== Arabidopsis thaliana Mechanosensitive ion channel protein 6 (MSL6) ==

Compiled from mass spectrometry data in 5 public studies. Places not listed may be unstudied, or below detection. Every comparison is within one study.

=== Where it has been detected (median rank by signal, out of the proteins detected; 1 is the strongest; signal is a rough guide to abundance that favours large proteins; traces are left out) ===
  whole plant  rank 7100 of 10000 (1 study)

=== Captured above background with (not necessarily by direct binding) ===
  CASP1-TurboID vs cytosolic TurboID, in streptavidin pull-downs from roots of Arabidopsis thaliana seedlings fed biotin: 64-fold (n=3)
  TurboID-YFP-LTI6b pull-down vs no-bait background control, in Col-0, in streptavidin pull-downs from 5-day-old Arabidopsis thaliana whole seedlings: quantified only in Col-0 LTI6b bait (n=3)
  TurboID-YFP-LTI6b pull-down vs no-bait background control, in cesa3je5, in streptavidin pull-downs from 5-day-old Arabidopsis thaliana whole seedlings: quantified only in je5 LTI6b bait (n=3)
  TurboID-YFP-LTI6b pull-down vs untagged Col-0 background, in streptavidin pull-downs from biotin-treated Col-0 seedlings expressing TurboID-YFP-LTI6b vs streptavidin pull-downs from biotin-treated Col-0 seedlings without TurboID construct: quantified only in LTI6b in Col-0 (n=3)
  TurboID-YFP-LTI6b pull-down vs untagged rhm1-1 background, in streptavidin pull-downs from biotin-treated rhm1-1 mutant seedlings expressing TurboID-YFP-LTI6b vs streptavidin pull-downs from biotin-treated rhm1-1 mutant seedlings without TurboID construct: quantified only in LTI6b in rhm1-1 (n=3)
  TurboID-YFP-REM1.2 vs Col-0 without TurboID, both in 0.5 M sorbitol for 15 min, in streptavidin pull-downs of biotinylated proteins from five-day-old Arabidopsis thaliana seedlings: quantified only in REM1.2 sorbitol (n=3)
  TurboID-ROP6 pull-down vs TurboID-YFP alone, both IAA-treated, in streptavidin pull-downs from 7-day-old Arabidopsis thaliana seedlings expressing TurboID-Venus-ROP6 vs streptavidin pull-downs from 7-day-old Arabidopsis thaliana seedlings expressing TurboID-YFP: quantified only in ROP6 IAA (n=3)

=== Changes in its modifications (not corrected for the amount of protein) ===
  T119 phosphorylation (Q9SYM1): phosphite vs phosphate-starved, in Arabidopsis thaliana suspension cell cultures: 10-fold higher (n=3)